Title: Plasma metabolites of uninfected female PWK/PhJ mice (1 to 330 of 661)

PWK/PhJ is a wild-derived inbred strain of Mus musculus musculus. Uninfected females given a vehicle injection provided the baseline for a survey of plasma metabolism during Plasmodium chabaudi malaria in eight inbred strains. Blood was collected by cardiac puncture and plasma profiled by untargeted gas and liquid chromatography–mass spectrometry.

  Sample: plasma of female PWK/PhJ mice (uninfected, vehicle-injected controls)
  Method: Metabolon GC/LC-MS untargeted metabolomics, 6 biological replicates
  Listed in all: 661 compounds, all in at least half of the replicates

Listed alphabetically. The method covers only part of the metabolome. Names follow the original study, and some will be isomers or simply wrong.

  1,2,3-Benzenetriol sulfate
  1,5-Anhydroglucitol
  1-Carboxyethylisoleucine
  1-Carboxyethylleucine
  1-Carboxyethylphenylalanine
  1-Carboxyethyltyrosine
  1-Carboxyethylvaline
  1-Methyl-4-imidazoleacetic acid
  1-Methyl-5-imidazoleacetic acid
  1-Methyladenosine
  1-Methylhistamine
  1-Methylhistidine
  1-Methylinosine
  1-Methylnicotinamide
  1-Pyrroline-5-carboxylic acid
  1-Ribosylimidazoleacetic acid (tentative)
  12,13-DiHOME
  12-HEPE
  12-HETE
  12-HHTrE
  13-HODE or 9-HODE
  14-HDoHE or 17-HDoHE
  16-Hydroxypalmitic acid
  18-Methylnonadecanoic acid
  2'-Deoxycytidine
  2'-Deoxyuridine
  2'-O-Methylcytidine
  2'-O-Methyluridine
  2,3-Dihydroxy-5-methylthio-4-pentenoic acid (tentative)
  2,3-Dihydroxyisovaleric acid
  2,6-Dihydroxybenzoic acid
  2-(4-Hydroxyphenyl)propionic acid
  2-Aminoadipic acid
  2-Aminoheptanoic acid
  2-Aminooctanoic acid
  2-Aminophenol sulfate
  2-Butenoylglycine
  2-Furoylglycine
  2-Hydroxy-3-methylvaleric acid
  2-Hydroxyadipic acid
  2-Hydroxybutyric acid or 2-Hydroxyisobutyric acid
  2-Hydroxydecanoic acid
  2-Hydroxyglutaric acid
  2-Hydroxyisocaproic acid
  2-Hydroxyisovaleric acid
  2-Hydroxylauric acid
  2-Hydroxyoctanoic acid
  2-Hydroxypalmitic acid
  2-Hydroxyphenylacetic acid
  2-Isopropylmalic acid
  2-Oxindole-3-acetic acid
  2-Oxoadipic acid
  2-Oxoarginine (tentative)
  2-Oxoglutaric acid
  2S,3R-Dihydroxybutyric acid
  3,4-Dihydroxybutyric acid
  3-(3-Hydroxyphenyl)propionic acid sulfate
  3-(4-Hydroxyphenyl)lactic acid
  3-Hydroxy-2-ethylpropionic acid
  3-Hydroxy-3-methylglutaric acid
  3-Hydroxyadipic acid (tentative)
  3-Hydroxybutyric acid
  3-Hydroxydecanoic acid
  3-Hydroxydodecanoic acid
  3-Hydroxyhexadecanoic acid
  3-Hydroxyhexanoic acid
  3-Hydroxyhexanoylcarnitine
  3-Hydroxyisobutyric acid
  3-Hydroxyisovaleric acid
  3-Hydroxyoctanoic acid
  3-Hydroxyoleic acid (tentative)
  3-Hydroxypropylmercapturic acid
  3-Hydroxysebacic acid
  3-Hydroxystearic acid
  3-Hydroxytetradecanoic acid
  3-Methoxytyrosine
  3-Methyl-2-oxobutanoic acid
  3-Methyl-2-oxopentanoic acid
  3-Methyladipic acid
  3-Methylcrotonylglycine
  3-Methylglutaconic acid
  3-Methylhistidine
  3-Phenylpropanoic acid
  3-Phosphoglyceric acid
  4-Acetamidobutanoic acid
  4-Guanidinobutanoic acid
  4-Hydroxybutyric acid
  4-Hydroxycinnamic acid
  4-Hydroxycinnamic acid sulfate
  4-Hydroxyhippuric acid
  4-Hydroxyphenylacetic acid
  4-Hydroxyphenylacetic acid sulfate
  4-Hydroxyphenylpyruvic acid
  4-Methyl-2-oxopentanoic acid
  4-Methylcatechol sulfate
  4-Pyridoxic acid
  4-Vinylphenol sulfate
  5'-Methylthioadenosine
  5,6-Dihydrouracil
  5,6-Dihydrouridine
  5-Hydroxyhexanoic acid
  5-Hydroxyindoleacetic acid
  5-Hydroxylysine
  5-Methyl-2'-deoxycytidine
  5-Methylcytidine
  5-Methyluridine
  6-Hydroxyindole sulfate
  6-Oxopiperidine-2-carboxylic acid
  7-Methylguanine
  7alpha-Hydroxy-3-oxo-4-cholestenoic acid
  9,10-DiHOME
  Adenine
  Adenosine
  Adipic acid
  ADMA or SDMA
  ADP-ribose
  Alanine
  Allantoin
  alpha-Ketoglutaramate (tentative)
  alpha-Tocopherol
  AMP
  Anserine
  Arabinose
  Arabitol or Xylitol
  Arabonic acid or Xylonic acid
  Arachidonic acid
  Arginine
  Argininic acid (tentative)
  Asparagine
  Aspartic acid
  Azelaic acid
  Benzoic acid
  beta-Muricholic acid
  beta-Sitosterol
  Betaine
  Bilirubin (tentative)
  Biliverdin
  Biopterin
  Butyrylglycine
  C-Glycosyltryptophan
  Caffeic acid sulfate
  cAMP
  Campesterol
  CAR 10:0
  CAR 10:1
  CAR 12:0
  CAR 12:1
  CAR 14:0
  CAR 14:1 (tentative)
  CAR 15:0 (tentative)
  CAR 16:0
  CAR 16:0;OH
  CAR 16:1 (tentative)
  CAR 17:0 (tentative)
  CAR 18:0
  CAR 18:0;DC (tentative)
  CAR 18:1
  CAR 18:1;DC (tentative)
  CAR 18:1;OH
  CAR 18:2 (tentative)
  CAR 18:3 (tentative)
  CAR 20:0 (tentative)
  CAR 20:1 (tentative)
  CAR 20:2 (tentative)
  CAR 20:3 (tentative)
  CAR 20:4
  CAR 22:0 (tentative)
  CAR 22:1 (tentative)
  CAR 24:0 (tentative)
  CAR 24:1 (tentative)
  CAR 2:0
  CAR 3:0
  CAR 3:0;DC
  CAR 4:0
  CAR 4:0;OH
  CAR 5:0
  CAR 5:0;DC
  CAR 6:0
  CAR 6:0;DC
  CAR 6:0;OH
  CAR 8:0
  Carboxyethyl-GABA
  Carnitine
  Carnosine
  Carotene diol
  Catechol sulfate
  Cer 17:1;O2/16:0 (tentative)
  Cer 18:0;O2/16:0
  Cer 18:1;O2/16:0
  Cer 18:1;O2/17:0 (tentative)
  Cer 18:1;O2/18:0 (tentative)
  Cer 18:1;O2/24:2 (tentative)
  Cer 18:2;O2/22:0 (tentative)
  Cer 38:1;O2 (tentative)
  Cer 40:2;O2 (tentative)
  Cholest-4-en-3-one
  Cholesterol
  Choline
  Cinnamoylglycine
  Citric acid
  Citrulline
  CMPF (tentative)
  Corticosterone
  Creatine
  Creatinine
  Cysteine
  Cysteine-glutathione disulfide
  Cystine
  Cytidine
  Cytosine
  Daidzein
  Daidzein 7-O-glucuronide
  Daidzein sulfate
  Deoxycarnitine
  Deoxycholic acid
  DG 14:0_18:1 or DG 16:0_16:1 (tentative)
  DG 16:0_18:1 (tentative)
  DG 16:0_18:2 (tentative)
  DG 16:0_18:3 (tentative)
  DG 16:0_20:4 (tentative)
  DG 16:1_18:2 (tentative)
  DG 16:1_18:2 or DG 16:0_18:3 (tentative)
  DG 16:1_20:4 (tentative)
  DG 18:0/20:4 (tentative)
  DG 18:0_18:2 (tentative)
  DG 18:1_18:1 (tentative)
  DG 18:1_18:2
  DG 18:1_20:4 (tentative)
  DG 18:2_18:2 (tentative)
  DG 18:2_18:3 (tentative)
  DG 18:2_20:4 (tentative)
  DG 18:2_22:6 (tentative)
  DHA
  Dihydrobiopterin
  Dihydrocaffeic acid sulfate
  Dihydroorotic acid
  Dimethyl sulfone
  Dimethylglycine
  Docosanedioic acid
  Dodecanedioic acid
  Ectoine
  Eicosanedioic acid
  EPA
  Equol glucuronide
  Equol sulfate
  Ergothioneine
  Erythritol
  Erythronic acid (tentative)
  Ethylmalonic acid
  FA 10:0
  FA 10:1 (tentative)
  FA 11:1
  FA 12:0
  FA 12:1
  FA 12:2 (tentative)
  FA 14:1
  FA 14:2 (tentative)
  FA 16:1;DC (tentative)
  FA 16:2
  FA 17:0
  FA 17:1
  FA 18:3
  FA 19:0
  FA 19:1
  FA 20:0
  FA 20:1
  FA 20:2
  FA 20:3
  FA 22:1
  FA 22:2
  FA 22:3
  FA 22:3 (tentative)
  FA 22:4
  FA 22:5
  FA 24:6
  FA 6:0
  FA 7:1;DC (tentative)
  FA 8:0
  FAD
  Ferulic acid
  Ferulic acid 4-sulfate
  Formiminoglutamic acid
  Fructose
  Fumaric acid
  Galactonic acid
  gamma-Glutamyl-epsilon-lysine
  gamma-Glutamylcitrulline (tentative)
  gamma-Glutamylglutamic acid
  gamma-Glutamylglutamine
  gamma-Glutamylglycine
  gamma-Glutamylisoleucine (tentative)
  gamma-Glutamylleucine
  gamma-Glutamyllysine
  gamma-Glutamylmethionine
  gamma-Glutamylphenylalanine
  gamma-Glutamylthreonine
  gamma-Glutamyltryptophan
  gamma-Glutamyltyrosine
  gamma-Glutamylvaline
  gamma-Tocopherol or beta-Tocopherol
  Genistein
  Genistein glucuronide (tentative)
  Genistein sulfate (tentative)
  Gentisic acid
  Gluconic acid
  Glucose
  Glucuronic acid
  Glutamic acid
  Glutamine
  Glutaric acid
  Glutathione disulfide
  Glyceric acid
  Glycerol
  Glycerol 3-phosphate
  Glycerophosphocholine
  Glycerophosphoethanolamine
  Glycerophosphoglycerol
  Glycine
  Glycitein sulfate
  Glycolic acid
  Guaiacol sulfate
  Guanidoacetic acid
  Guanosine
  Gulonic acid (tentative)
  Heme
  Hercynine (tentative)
  Hexadecanedioic acid
  Hexanoylglycine
  HexCer 18:1;O2/16:0
  HexCer 18:1;O2/18:0

Itaconic acid, a macrophage-derived immunometabolite, is among the detected compounds. Soy isoflavones, equol and microbial aromatic metabolites such as phenylacetylglycine and hippuric acid point to diet and gut flora.